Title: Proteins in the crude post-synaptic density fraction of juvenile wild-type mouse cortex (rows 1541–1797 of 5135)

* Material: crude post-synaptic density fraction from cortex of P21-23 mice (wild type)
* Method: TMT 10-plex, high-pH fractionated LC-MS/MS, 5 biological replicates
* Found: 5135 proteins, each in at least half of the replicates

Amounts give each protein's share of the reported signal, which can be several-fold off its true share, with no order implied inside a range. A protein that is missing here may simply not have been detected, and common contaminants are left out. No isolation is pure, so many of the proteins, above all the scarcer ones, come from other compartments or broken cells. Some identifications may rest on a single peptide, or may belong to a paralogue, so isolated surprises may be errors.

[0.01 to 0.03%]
* Aars1, Alanine--tRNA ligase, cytoplasmic; known location: cytoplasm and nucleus
* Abat, 4-aminobutyrate aminotransferase, mitochondrial; known location: mitochondrion
* Abhd16a, Phosphatidylserine lipase ABHD16A; known location: membrane
* Abl2, Tyrosine-protein kinase ABL2; known location: cytoplasm and cytoskeleton
* Acad11, Acyl-CoA dehydrogenase family member 11; known location: peroxisome and mitochondrion
* Acot13, Acyl-coenzyme A thioesterase 13; known location: cytoplasm and cytosol
* Acss1, Acetyl-coenzyme A synthetase 2-like, mitochondrial; known location: mitochondrion
* Afap1, Actin filament-associated protein 1; known location: cytoplasm and cytoskeleton
* Ago2, Protein argonaute-2; known location: cytoplasm and p-body
* Aida, Axin interactor, dorsalization-associated protein
* Ak4, Adenylate kinase 4, mitochondrial; known location: mitochondrion
* Akt2, RAC-beta serine/threonine-protein kinase; known location: cytoplasm and nucleus
* Ankle2, Ankyrin repeat and LEM domain-containing protein 2; known location: endoplasmic reticulum
* Anxa7, Annexin A7
* Apoe, Apolipoprotein E; known location: secreted and extracellular space
* Appl2, DCC-interacting protein 13-beta; known location: early endosome membrane and nucleus
* Aqp4, Aquaporin-4; known location: cell membrane and basolateral cell membrane
* Arf3, ADP-ribosylation factor 3; known location: Golgi and cytoplasm
* Arf5, ADP-ribosylation factor 5; known location: Golgi and cytoplasm
* Arfgap2, ADP-ribosylation factor GTPase-activating protein 2; known location: cytoplasm and Golgi
* Arhgap20, Rho GTPase-activating protein 20
* Arhgef12, Rho guanine nucleotide exchange factor 12; known location: cytoplasm and membrane
* Arhgef9, Rho guanine nucleotide exchange factor 9; known location: cytoplasm and postsynaptic density
* Arpc5l, Actin-related protein 2/3 complex subunit 5-like protein; known location: cytoplasm and cytoskeleton
* Asap2, Arf-GAP with SH3 domain, ANK repeat and PH domain-containing protein 2; known location: cytoplasm and Golgi
* Asrgl1, Isoaspartyl peptidase/L-asparaginase; known location: cytoplasm
* Atg2b, Autophagy-related protein 2 homolog B; known location: preautophagosomal structure membrane and lipid droplet
* Atp5mc2, ATP synthase F(0) complex subunit C2, mitochondrial; known location: mitochondrion
* Bag6, Large proline-rich protein BAG6; known location: cytoplasm and cytosol
* Bcap29, B-cell receptor-associated protein 29; known location: endoplasmic reticulum
* Bcas3, BCAS3 microtubule associated cell migration factor; known location: nucleus and cytoplasm
* C2cd5, C2 domain-containing protein 5; known location: cytoplasmic vesicle membrane and cytoplasm
* Cacna1c, Voltage-dependent L-type calcium channel subunit alpha-1C; known location: cell membrane and sarcolemma
* Cacng2, Voltage-dependent calcium channel gamma-2 subunit; known location: membrane and synapse
* Cars1, Cysteine--tRNA ligase, cytoplasmic; known location: cytoplasm
* Cbr1, Carbonyl reductase [NADPH] 1; known location: cytoplasm
* Ccsap, Centriole, cilia and spindle-associated protein; known location: cytoplasm and cytoskeleton
* Cdh11, Cadherin-11; known location: cell membrane
* Cdh8, Cadherin-8; known location: cell membrane
* Cdk5r2, Cyclin-dependent kinase 5 activator 2; known location: cell membrane
* Chrm4, Muscarinic acetylcholine receptor M4; known location: cell membrane and postsynaptic cell membrane
* Clip3, CAP-Gly domain-containing linker protein 3; known location: cell membrane and cytoplasm
* Cluh, Clustered mitochondria protein homolog; known location: cytoplasm and cytoplasmic granule
* Cntfr, Ciliary neurotrophic factor receptor subunit alpha; known location: cell membrane
* Copb1, Coatomer subunit beta; known location: cytoplasm and Golgi
* Cops7a, COP9 signalosome complex subunit 7a; known location: cytoplasm and nucleus
* Csmd1, CUB and sushi domain-containing protein 1; known location: membrane
* Csnk1a1, Casein kinase I isoform alpha; known location: cytoplasm and cytoskeleton
* Csnk1g3, Casein kinase I isoform gamma-3; known location: cytoplasm
* Cyfip1, Cytoplasmic FMR1-interacting protein 1; known location: cytoplasm and perinuclear region
* Cyth2, Cytohesin-2; known location: cell membrane and cytoplasm
* Dapk1, Death-associated protein kinase 1
* Dgkz, Diacylglycerol kinase zeta; known location: nucleus and cytoplasm
* Dhx29, ATP-dependent RNA helicase DHX29; known location: cytoplasm
* Dnajb11, DnaJ homolog subfamily B member 11; known location: endoplasmic reticulum
* Dnajb14, DnaJ homolog subfamily B member 14; known location: endoplasmic reticulum and nucleus
* Drp2, Dystrophin-related protein 2; known location: postsynaptic density and cell projection
* Dtymk, Thymidylate kinase
* Dync1i2, Cytoplasmic dynein 1 intermediate chain 2; known location: cytoplasm and cytoskeleton
* Eci2, Enoyl-CoA delta isomerase 2; known location: mitochondrion and peroxisome
* Edf1, Endothelial differentiation-related factor 1; known location: cytoplasm and nucleus
* Ehbp1, EH domain-binding protein 1; known location: cytoplasm and membrane
* Eif2s2, Eukaryotic translation initiation factor 2 subunit 2; known location: cytoplasm and cytosol
* Eif3h, Eukaryotic translation initiation factor 3 subunit H; known location: cytoplasm
* Elmod1, ELMO domain-containing protein 1
* Emc7, Endoplasmic reticulum membrane protein complex subunit 7; known location: endoplasmic reticulum
* Eno2, Gamma-enolase; known location: cytoplasm and cell membrane
* Enpp6, Glycerophosphocholine cholinephosphodiesterase ENPP6; known location: cell membrane
* Erlin1, Erlin-1; known location: endoplasmic reticulum
* Etfdh, Electron transfer flavoprotein-ubiquinone oxidoreductase, mitochondrial; known location: mitochondrion
* Evl, Ena/VASP-like protein; known location: cytoplasm and cytoskeleton
* Fam98a, Protein FAM98A
* Fibp, Acidic fibroblast growth factor intracellular-binding protein; known location: nucleus and endomembrane system
* Fkbp15, FK506-binding protein 15; known location: cytoplasm and cell projection
* Fsd1, Fibronectin type III and SPRY domain-containing protein 1; known location: cytoplasm and cytoskeleton
* Fus, RNA-binding protein FUS; known location: nucleus
* Gad1, Glutamate decarboxylase 1
* Get3, ATPase GET3; known location: cytoplasm and endoplasmic reticulum
* Gfra1, GDNF family receptor alpha-1; known location: cell membrane and Golgi
* Gga1, ADP-ribosylation factor-binding protein GGA1; known location: Golgi and endosome membrane
* Gmps, GMP synthase [glutamine-hydrolyzing]; known location: cytoplasm and cytosol
* Gnb4, Guanine nucleotide-binding protein subunit beta-4
* Golga2, Golgin subfamily A member 2; known location: Golgi and endoplasmic reticulum
* Gpc5, Glypican-5; known location: cell membrane and secreted
* Grik3, Glutamate receptor ionotropic, kainate 3; known location: cell membrane and postsynaptic cell membrane
* Gucy1a1, Guanylate cyclase soluble subunit alpha-1; known location: cytoplasm
* Hap1, Huntingtin-associated protein 1; known location: cytoplasm and presynapse
* Heatr5b, HEAT repeat-containing protein 5B; known location: cytoplasm and perinuclear region
* Hmgcl, Hydroxymethylglutaryl-CoA lyase, mitochondrial; known location: mitochondrion and peroxisome
* Hnrnpd, Heterogeneous nuclear ribonucleoprotein D0; known location: nucleus and cytoplasm
* Hspa1b, Heat shock 70 kDa protein 1B; known location: cytoplasm and cytoskeleton
* Hycc1, Hyccin; known location: cytoplasm and cytosol
* Iffo1, Non-homologous end joining factor IFFO1; known location: nucleus and nucleoplasm
* Inf2, Inverted formin-2; known location: cytoplasm and perinuclear region
* Inpp5j, Phosphatidylinositol 4,5-bisphosphate 5-phosphatase A; known location: cytoplasm
* Ivd, Isovaleryl-CoA dehydrogenase, mitochondrial; known location: mitochondrion
* Kars1, Lysine--tRNA ligase; known location: cytoplasm and cytosol
* Kcnb1, Potassium voltage-gated channel subfamily B member 1; known location: cell membrane and perikaryon
* Kctd12, BTB/POZ domain-containing protein KCTD12; known location: presynaptic cell membrane and postsynaptic cell membrane
* Ksr2, Kinase suppressor of Ras 2; known location: cytoplasm and membrane
* L2hgdh, L-2-hydroxyglutarate dehydrogenase, mitochondrial; known location: mitochondrion
* Lancl2, LanC-like protein 2; known location: nucleus and cytoplasm
* Larp4b, La-related protein 4B; known location: cytoplasm and cytosol
* Lcp1, Plastin-2; known location: cytoplasm and cytoskeleton
* Lima1, LIM domain and actin-binding protein 1; known location: cytoplasm and cell junction
* Lpgat1, Acyl-CoA:lysophosphatidylglycerol acyltransferase 1; known location: endoplasmic reticulum
* Lrrc49, Leucine-rich repeat-containing protein 49; known location: cytoplasm and cytoskeleton
* Lrrfip2, Leucine-rich repeat flightless-interacting protein 2
* Lrrtm1, Leucine-rich repeat transmembrane neuronal protein 1; known location: cell membrane and postsynaptic cell membrane
* Luc7l, Putative RNA-binding protein Luc7-like 1
* Maob, Amine oxidase [flavin-containing] B; known location: mitochondrion
* Map9, Microtubule-associated protein 9; known location: cytoplasm and cytoskeleton
* Mcf2l, Guanine nucleotide exchange factor DBS; known location: cytoplasm and cell membrane
* Mdm1, Nuclear protein MDM1; known location: nucleus and cytoplasm
* Mff, Mitochondrial fission factor; known location: mitochondrion and peroxisome
* Mfge8, Lactadherin; known location: membrane and secreted
* Mia2, Melanoma inhibitory activity protein 2; known location: endoplasmic reticulum
* Mipep, Mitochondrial intermediate peptidase; known location: mitochondrion
* Mlc1, Membrane protein MLC1; known location: membrane and cell membrane
* Mogs, Mannosyl-oligosaccharide glucosidase; known location: endoplasmic reticulum
* Mrpl15, Large ribosomal subunit protein uL15m; known location: mitochondrion
* Mrpl16, Large ribosomal subunit protein uL16m; known location: mitochondrion
* Mrps12, Small ribosomal subunit protein uS12m; known location: mitochondrion
* Mrps27, Small ribosomal subunit protein mS27; known location: cytoplasm and mitochondrion
* Mrtfa, Myocardin-related transcription factor A; known location: cytoplasm and nucleus
* Mtcl2, Microtubule cross-linking factor 2; known location: secreted and cytoplasm
* Mtif2, Translation initiation factor IF-2, mitochondrial; known location: mitochondrion
* Mtus2, Microtubule-associated tumor suppressor candidate 2 homolog; known location: cytoplasm and cytoskeleton
* Mybbp1a, Myb-binding protein 1A; known location: nucleus and nucleolus
* Nars1, Asparagine--tRNA ligase, cytoplasmic; known location: cytoplasm
* Ncor2, Nuclear receptor corepressor 2; known location: nucleus
* Ndufv3, NADH dehydrogenase [ubiquinone] flavoprotein 3, mitochondrial; known location: mitochondrion
* Nedd4, E3 ubiquitin-protein ligase NEDD4; known location: cytoplasm and nucleus
* Nlk, Serine/threonine-protein kinase NLK; known location: nucleus and cytoplasm
* Nrgn, Neurogranin; known location: cytoplasm and synapse
* Nup93, Nuclear pore complex protein Nup93; known location: nucleus and nuclear pore complex
* Opa3, Optic atrophy 3 protein homolog; known location: mitochondrion
* Oxa1l, Mitochondrial inner membrane protein OXA1L; known location: mitochondrion
* Pak2, Serine/threonine-protein kinase PAK 2; known location: cytoplasm and nucleus
* Park7, Parkinson disease protein 7 homolog; known location: cell membrane and cytoplasm
* Pcdhga4, Protocadherin gamma-A4; known location: cell membrane
* Pde8b, High affinity cAMP-specific and IBMX-insensitive 3',5'-cyclic phosphodiesterase 8B
* Pdpk1, 3-phosphoinositide-dependent protein kinase 1; known location: cytoplasm and nucleus
* Pgrmc1, Membrane-associated progesterone receptor component 1; known location: microsome membrane and endoplasmic reticulum
* Pik3c2a, Phosphatidylinositol 4-phosphate 3-kinase C2 domain-containing subunit alpha; known location: cell membrane and cytoplasmic vesicle
* Pik3c3, Phosphatidylinositol 3-kinase catalytic subunit type 3; known location: midbody and late endosome
* Pip4k2a, Phosphatidylinositol 5-phosphate 4-kinase type-2 alpha; known location: cell membrane and nucleus
* Plch2, 1-phosphatidylinositol 4,5-bisphosphate phosphodiesterase eta-2; known location: cytoplasm and cell membrane
* Pld1, Phospholipase D1; known location: cytoplasm and perinuclear region
* Pld3, 5'-3' exonuclease PLD3; known location: endoplasmic reticulum and lysosome
* Plxnd1, Plexin-D1; known location: cell membrane and cell projection
* Ppid, Peptidyl-prolyl cis-trans isomerase D; known location: cytoplasm and nucleus
* Ppp1r12b, Protein phosphatase 1 regulatory subunit 12B; known location: cytoplasm and cytoskeleton
* Ppp1r12c, Protein phosphatase 1 regulatory subunit 12C; known location: cytoplasm and cytoskeleton
* Ppp3cb, Serine/threonine-protein phosphatase 2B catalytic subunit beta isoform; known location: cytoplasm
* Preb, Guanine nucleotide-exchange factor SEC12; known location: endoplasmic reticulum and nucleus
* Prex2, Phosphatidylinositol 3,4,5-trisphosphate-dependent Rac exchanger 2 protein
* Prph, Peripherin; known location: cytoplasm and cytoskeleton
* Prps2, Ribose-phosphate pyrophosphokinase 2
* Prrt3, Proline-rich transmembrane protein 3; known location: membrane
* Prxl2a, Peroxiredoxin-like 2A; known location: cytoplasm and secreted
* Psma6, Proteasome subunit alpha type-6; known location: cytoplasm and nucleus
* Psmc3, 26S proteasome regulatory subunit 6A; known location: cytoplasm and nucleus
* Psmc4, 26S proteasome regulatory subunit 6B; known location: cytoplasm and nucleus
* Psmc5, 26S proteasome regulatory subunit 8; known location: cytoplasm and nucleus
* Psmd3, 26S proteasome non-ATPase regulatory subunit 3
* Psmd8, 26S proteasome non-ATPase regulatory subunit 8
* Ptp4a1, Protein tyrosine phosphatase type IVA 1; known location: cell membrane and early endosome
* Ptpa, Serine/threonine-protein phosphatase 2A activator; known location: cytoplasm and nucleus
* Ptprn2, Receptor-type tyrosine-protein phosphatase N2; known location: cytoplasmic vesicle and secretory vesicle membrane
* Pycr3, Pyrroline-5-carboxylate reductase 3; known location: cytoplasm
* Qdpr, Dihydropteridine reductase
* Rab31, Ras-related protein Rab-31; known location: early endosome and Golgi
* Rab3b, Ras-related protein Rab-3B; known location: cell membrane and Golgi
* Rab5c, Ras-related protein Rab-5C; known location: cell membrane and early endosome membrane
* Rabgap1, Rab GTPase-activating protein 1; known location: cytoplasm and cytosol
* Radil, Ras-associating and dilute domain-containing protein
* Rae1, mRNA export factor; known location: cytoplasm and nucleus
* Rasgrp1, RAS guanyl-releasing protein 1; known location: cytoplasm and cytosol
* Reep2, Receptor expression-enhancing protein 2; known location: membrane
* Rftn2, Raftlin-2; known location: cell membrane
* Rictor, Rapamycin-insensitive companion of mTOR; known location: cell membrane and endoplasmic reticulum
* Rpl15, Large ribosomal subunit protein eL15; known location: cytoplasm
* Rps15, Small ribosomal subunit protein uS19; known location: cytoplasm
* Rps6ka2, Ribosomal protein S6 kinase alpha-2; known location: nucleus and cytoplasm
* Rpsa, Small ribosomal subunit protein uS2; known location: cell membrane and cytoplasm
* Sar1a, Small COPII coat GTPase SAR1A; known location: endoplasmic reticulum and Golgi
* Scfd1, Sec1 family domain-containing protein 1; known location: cytoplasm and endoplasmic reticulum
* Sec23ip, SEC23-interacting protein; known location: cytoplasmic vesicle and copii-coated vesicle membrane
* Sec61a1, Protein transport protein Sec61 subunit alpha isoform 1; known location: endoplasmic reticulum
* Serpine2, Glia-derived nexin; known location: secreted and extracellular space
* Sh3bgrl3, SH3 domain-binding glutamic acid-rich-like protein 3; known location: cytoplasm and cytosol
* Sh3gl1, Endophilin-A2; known location: cytoplasm and early endosome membrane
* Sirt5, NAD-dependent protein deacylase sirtuin-5, mitochondrial; known location: mitochondrion and cytoplasm
* Slc17a7, Vesicular glutamate transporter 1; known location: cytoplasmic vesicle and secretory vesicle
* Slc25a23, Mitochondrial adenyl nucleotide antiporter SLC25A23; known location: mitochondrion
* Slc25a29, Mitochondrial basic amino acids transporter; known location: mitochondrion
* Slc30a9, Proton-coupled zinc antiporter SLC30A9, mitochondrial; known location: mitochondrion and nucleus
* Smap1, Stromal membrane-associated protein 1; known location: cell membrane
* Smc1a, Structural maintenance of chromosomes protein 1A; known location: nucleus and chromosome
* Snta1, Alpha-1-syntrophin; known location: cell membrane and sarcolemma
* Snx2, Sorting nexin-2; known location: early endosome membrane and cell projection
* Sod2, Superoxide dismutase [Mn], mitochondrial; known location: mitochondrion
* Srrm2, Serine/arginine repetitive matrix protein 2; known location: nucleus
* Ssr1, Translocon-associated protein subunit alpha; known location: endoplasmic reticulum
* Stmn1, Stathmin; known location: cytoplasm and cytoskeleton
* Strn3, Striatin-3; known location: cytoplasm and membrane
* Stxbp6, Syntaxin-binding protein 6; known location: cytoplasm and membrane
* Syn3, Synapsin-3; known location: cytoplasmic vesicle and secretory vesicle
* Synj2bp, Synaptojanin-2-binding protein; known location: mitochondrion and cytoplasm
* Syt17, Synaptotagmin-17; known location: membrane
* Syt3, Synaptotagmin-3; known location: cell membrane and cytoplasmic vesicle
* Syt5, Synaptotagmin-5; known location: cytoplasmic vesicle and secretory vesicle
* Tamm41, Phosphatidate cytidylyltransferase, mitochondrial; known location: mitochondrion
* Tanc1, Protein TANC1; known location: postsynaptic density
* Taok3, Serine/threonine-protein kinase TAO3; known location: cytoplasm and cell membrane
* Tbk1, Serine/threonine-protein kinase TBK1; known location: cytoplasm
* Tdrkh, Tudor and KH domain-containing protein; known location: cytoplasm and mitochondrion
* Tecr, Very-long-chain enoyl-CoA reductase; known location: endoplasmic reticulum
* Tfrc, Transferrin receptor protein 1; known location: cell membrane and melanosome
* Them4, Acyl-coenzyme A thioesterase THEM4; known location: cell membrane and cell projection
* Timm13, Mitochondrial import inner membrane translocase subunit Tim13; known location: mitochondrion
* Tkt, Transketolase
* Tmcc3, Transmembrane and coiled-coil domain protein 3; known location: endoplasmic reticulum
* Tmco1, Calcium load-activated calcium channel; known location: endoplasmic reticulum and Golgi
* Tmed10, Transmembrane emp24 domain-containing protein 10; known location: endoplasmic reticulum and Golgi
* Tmeff1, Tomoregulin-1; known location: cell membrane
* Tmem33, Transmembrane protein 33; known location: endoplasmic reticulum and melanosome
* Trim32, E3 ubiquitin-protein ligase TRIM32; known location: cytoplasm
* Trim37, E3 ubiquitin-protein ligase TRIM37; known location: chromosome and cytoplasm
* Trip12, E3 ubiquitin-protein ligase TRIP12; known location: nucleus and nucleoplasm
* Tsfm, Elongation factor Ts, mitochondrial; known location: mitochondrion
* Tut7, Terminal uridylyltransferase 7; known location: cytoplasm
* Ubap2l, Ubiquitin-associated protein 2-like; known location: nucleus and chromosome
* Ube3c, Ubiquitin-protein ligase E3C
* Uchl1, Ubiquitin carboxyl-terminal hydrolase isozyme L1; known location: cytoplasm and endoplasmic reticulum
* Ufl1, E3 UFM1-protein ligase 1; known location: endoplasmic reticulum and cytoplasm
* Unc5a, Netrin receptor UNC5A; known location: cell membrane and membrane raft
* Usp54, Ubiquitin carboxyl-terminal hydrolase 54
* Vamp7, Vesicle-associated membrane protein 7; known location: cytoplasmic vesicle and secretory vesicle membrane
* Vat1l, Synaptic vesicle membrane protein VAT-1 homolog-like
* Vps33a, Vacuolar protein sorting-associated protein 33A; known location: cytoplasmic vesicle and late endosome membrane
* Vsnl1, Visinin-like protein 1
* Vti1b, Vesicle transport through interaction with t-SNAREs homolog 1B; known location: early endosome membrane and late endosome membrane
* Wars1, Tryptophan--tRNA ligase, cytoplasmic; known location: cytoplasm
* Washc5, WASH complex subunit 5; known location: cytoplasm and cytosol
* Wbp2, WW domain-binding protein 2; known location: cytoplasm and nucleus
* Wfs1, Wolframin; known location: endoplasmic reticulum and cytoplasmic vesicle
* Xpnpep3, Xaa-Pro aminopeptidase 3; known location: mitochondrion and cytoplasm
* Xpo7, Exportin-7; known location: cytoplasm and nucleus
* Yes1, Tyrosine-protein kinase Yes; known location: cell membrane and cytoplasm
* Ythdc2, 3'-5' RNA helicase YTHDC2; known location: cytoplasm and perinuclear region
* Zdhhc5, Palmitoyltransferase ZDHHC5; known location: cell membrane

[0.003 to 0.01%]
* Clstn3, Calsyntenin-3; known location: postsynaptic cell membrane and endoplasmic reticulum
* Coro7, Coronin-7; known location: Golgi and cytoplasmic vesicle
* Pip4p1, Type 1 phosphatidylinositol 4,5-bisphosphate 4-phosphatase; known location: late endosome membrane and lysosome
* Psap, Prosaposin; known location: secreted and lysosome